**Rattus norvegicus Etfa – Electron transfer flavoprotein subunit alpha, mitochondrial [P13803]**

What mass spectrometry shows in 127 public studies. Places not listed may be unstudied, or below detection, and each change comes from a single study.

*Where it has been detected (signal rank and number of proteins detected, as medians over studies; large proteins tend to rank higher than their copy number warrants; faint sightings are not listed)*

• left ventricle: #48 of 5400 (1 study)
• right atrium: #57 of 5700 (1 study)
• left atrium: #58 of 5600 (1 study)
• right ventricle: #48 of 3200 (2 studies, 39 to 56)
• atrial cardiomyocytes: #62 of 4400 (1 study)
• heart ventricle: #48 of 2100 (1 study)
• heart left ventricle: #66 of 3000 (6 studies, 14 to 140)
• heart: #64 of 2100 (14 studies, middle half 45 to 120)
• kidney tubules: #110 of 5900 (1 study)
• primary hepatocytes: #74 of 2200 (1 study)
• liver: #91 of 3000 (14 studies, middle half 68 to 120)
• liver microtissues: #61 of 880 (1 study)
• kidney: #130 of 4000 (6 studies, 49 to 240)
• glomerulus: #190 of 6200 (1 study)
• submandibular gland: #170 of 4700 (1 study)
• muscle: #96 of 1400 (1 study)
• plantaris muscle: #86 of 1100 (1 study)
• cardiomyocytes: #160 of 3500 (4 studies, 43 to 270)
• skeletal muscle: #140 of 2600 (2 studies, 88 to 190)
• cerebellar white matter: #190 of 4900 (1 study)
• bone marrow mesenchymal stromal cells: #250 of 7300 (1 study)
• prostate: #200 of 3900 (1 study)
• cultured neuronal cells: #270 of 6300 (1 study)
• Sertoli cells: #260 of 4400 (1 study)
• cerebellum molecular layer: #280 of 5100 (1 study)
• cochlea: #190 of 2000 (1 study)
• spinal dorsal horn: #190 of 1700 (1 study)
• colon: #200 of 1800 (1 study)
• ovary: #240 of 2400 (1 study)
• INS-1E cells: #380 of 6300 (2 studies, 280 to 490)
• gastrocnemius muscle: #100 of 400 (1 study)
• lung: #370 of 5100 (3 studies, 220 to 470)
• cardiac fibroblasts: #280 of 2800 (1 study)
• thymus: #330 of 3800 (1 study)
• RCS cells: #310 of 3400 (1 study)
• cardiomyocyte-neuron co-culture: #310 of 2500 (1 study)
• neurointermediate lobe of pituitary: #540 of 7400 (2 studies, 410 to 670)
• NR8383 cells: #390 of 3700 (2 studies, 310 to 470)
• primitive heart tube: #580 of 7100 (1 study)
• spleen: #350 of 2600 (1 study)
• oligodendrocyte precursor cells: #400 of 3400 (1 study)
• spinal cord: #610 of 5500 (4 studies, 340 to 1100)
• trigeminal ganglion: #600 of 4800 (1 study)
• NR8383 macrophages: #320 of 1300 (1 study)
• medial prefrontal cortex: #640 of 4500 (1 study)
• tibialis anterior muscle: #240 of 640 (1 study)
• astrocytes: #460 of 2200 (2 studies, 170 to 740)
• visual cortex: #450 of 1900 (1 study)
• nucleus accumbens: #790 of 5900 (2 studies, 550 to 1000)
• medial amygdala: #700 of 4500 (1 study)
• cerebral cortex: #690 of 3900 (1 study)
• INS-1 cells: #780 of 5000 (1 study)
• INS-1 832/13 cells: #660 of 3200 (1 study)
• R28 cells: #760 of 4200 (1 study)
• hippocampus: #770 of 4200 (10 studies, middle half 690 to 880)
• testis: #670 of 3000 (4 studies, 500 to 1100)
• frontal cortex: #960 of 5800 (2 studies, 930 to 980)
• lateral septum: #780 of 3800 (1 study)
• brain: #730 of 3200 (9 studies, middle half 560 to 830)
• spermatocytes: #850 of 4300 (1 study)
• ependymal cells: #460 of 1100 (1 study)
• heart primordium: #1200 of 7200 (1 study)
• neocortex: #840 of 3300 (1 study)
• bronchoalveolar lavage fluid: #510 of 1100 (1 study)
• spermatids: #1000 of 4200 (1 study)
• C6 cells: #520 of 1100 (2 studies, 210 to 820)
• PC12 cells: #990 of 3700 (2 studies, 550 to 1400)
• cortical neurons: #950 of 3300 (2 studies, 810 to 1100)

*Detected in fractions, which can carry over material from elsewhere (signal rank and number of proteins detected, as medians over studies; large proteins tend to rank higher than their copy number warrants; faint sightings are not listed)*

• INS-1E cells, membranes: #230 of 9300 (1 study)
• cardiomyocytes, membranes and myofilaments: #100 of 1500 (1 study)
• right ventricle, mitochondria: #130 of 2500 (1 study)
• kidney, mitochondria: #81 of 810 (1 study)
• heart, mitochondria: #99 of 790 (1 study)
• outer renal cortex, depleted of abundant proteins: #180 of 1500 (1 study)
• prefrontal cortex, cytosol: #230 of 1200 (2 studies, 220 to 230)
• juxtamedullary renal cortex, depleted of abundant proteins: #320 of 1500 (1 study)
• PC12 cells, culture medium: #300 of 1200 (1 study)
• frontal cortex, synaptosomes: #750 of 6700 (1 study)
• prefrontal cortex, synaptosomes: #410 of 1800 (1 study)
• hippocampus, synaptosomes: #470 of 2100 (1 study)
• striatum, membranes: #560 of 2400 (1 study)
• cultured neurons, membranes: #560 of 2300 (1 study)
• hippocampus, synaptoneurosomes: #730 of 3800 (1 study)
• liver, microsomes: #1100 of 5400 (1 study)
• INS-1E cells, nucleus: #1600 of 9300 (1 study)

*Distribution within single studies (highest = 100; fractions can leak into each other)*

• right ventricle 100, left ventricle 81, right atrium 47, left atrium 42
• heart 100, liver 54, skeletal muscle 37, kidney 33, down to testis 3
• kidney 100, skeletal muscle 54, lung 15, testis 9
• liver 100, kidney 81, brain 15, testis 11
• fractions of INS-1E cells: membranes 100, whole 46, nucleus 14, cytoplasm 1

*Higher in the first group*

• angiotumoroids of primary rat breast tumor cells co-cultured with adipose-derived microvascular fragments in low-attachment culture vs spheroids of primary rat breast tumor cells grown in low-attachment culture; angiotumoroid (tumor cells plus microvascular fragments) vs tumor cell spheroid: 1.7-fold (n=4)
• membrane-enriched fraction of rat L6 myoblast cell line differentiated into myotubes; 3 days of differentiation vs undifferentiated myoblasts: 1.7-fold (n=3)
• membrane-enriched fraction of rat L6 myoblast cell line differentiated into myotubes; 7-day myotubes vs undifferentiated myoblasts: 2.8-fold (n=3)
• liver of male Sprague-Dawley rats; pork protein diet vs casein diet: 1.7-fold (n=10)
• rat PC12 cells (total cell lysate); ATG5 knockout vs wild type: quantified only in ATG5 KO (n=3)

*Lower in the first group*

• neonatal rat ventricular myocytes in culture; Tbx18 transduction vs GFP transduction: 1.4-fold (n=5)
• secreted proteins in the culture medium of rat PC12 cells; VAMP7 knockout vs wild type: 14-fold (n=3)

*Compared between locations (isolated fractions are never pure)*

• Rattus norvegicus; brain vs liver: 6.3-fold lower (n=3)
• Rattus norvegicus; cardiac fibroblasts vs cardiomyocytes: 2.4-fold lower (n=3)
• femoral bone tissue of rats; defect callus with scaffold vs contralateral bone, diabetic rats, 21 days: 1.5-fold higher (n=4)
• Rattus norvegicus INS-1E cells; cytoplasm vs total lysate: 84-fold lower (n=3)
• Rattus norvegicus INS-1E cells; membrane fraction vs total lysate: 1.8-fold higher (n=3)
• Rattus norvegicus INS-1E cells; nucleus vs total lysate: 3.4-fold lower (n=3)
• Rattus norvegicus; kidney vs lung: 7.6-fold higher (n=8, technical repeats)
• Rattus norvegicus; tubules vs glomeruli, after ex vivo perifusion: 2.2-fold higher (n=3)
• heart tissue of rats; left atrium vs left ventricle: 1.9-fold lower (n=3)
• Rattus norvegicus; liver vs brain: 12-fold higher (n=8, technical repeats)
• Rattus norvegicus; lung vs kidney: 7.2-fold lower (n=4)
• heart tissue of rats; right atrium vs right ventricle: 2.1-fold lower (n=3)
• Rattus norvegicus; skeletal muscle vs heart: 2.3-fold lower (n=8, technical repeats)
• Rattus norvegicus; leg muscle vs kidney: 1.7-fold lower (n=4)
• Rattus norvegicus; testis vs liver, both fresh frozen: 12-fold lower (n=4)
• Rattus norvegicus; testis vs kidney: 11-fold lower (n=4)
• Rattus norvegicus; testis vs liver: 8.5-fold lower (n=3)